== DCHS2 – Protocadherin-23 in Homo sapiens ==

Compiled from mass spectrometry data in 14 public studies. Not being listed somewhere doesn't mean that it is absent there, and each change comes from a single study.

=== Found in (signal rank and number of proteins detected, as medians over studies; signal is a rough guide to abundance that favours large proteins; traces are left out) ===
  EGI-1 cells  #330 of 5800 (1 study)
  dermal interstitial fluid  #200 of 480 (1 study)
  Purkinje cells  #520 of 3400 (1 study)
  adrenal gland  #700 of 3600 (1 study)
  pancreatic cancer cells  #1200 of 6300 (1 study)
  monocyte-derived mature dendritic cells (Homo sapiens with Human alphaherpesvirus 1)  #2200 of 3900 (1 study)
  IMR-32 cells  #2000 of 3200 (1 study)
  temporal lobe  #2400 of 3800 (1 study)
  skeletal muscle  #3200 of 5100 (1 study)
  iPSC-derived astrocytes (Homo sapiens with JC polyomavirus)  #4100 of 7600 (1 study)
  HCT116 cells  #4300 of 6700 (1 study)
  osteoblasts  #4600 of 7100 (1 study)

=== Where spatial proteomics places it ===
  endoplasmic reticulum  U2OS cells

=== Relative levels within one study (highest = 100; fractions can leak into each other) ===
  MOLM-16 cells 100, NOMO-1 cells 34, K562 cells 33

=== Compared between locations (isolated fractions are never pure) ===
  density fraction 4 (endo-lysosomal-enriched EVs) vs fraction 1 (plasma membrane-enriched EVs) [extracellular vesicles isolated by density gradient from postmortem brain tissue of individuals with Alzheimer's disease]: 2.6-fold lower (n=8)
  density fraction 8 vs fraction 1 [extracellular vesicles isolated by density gradient from postmortem brain tissue of individuals with Alzheimer's disease]: 4-fold lower (n=5)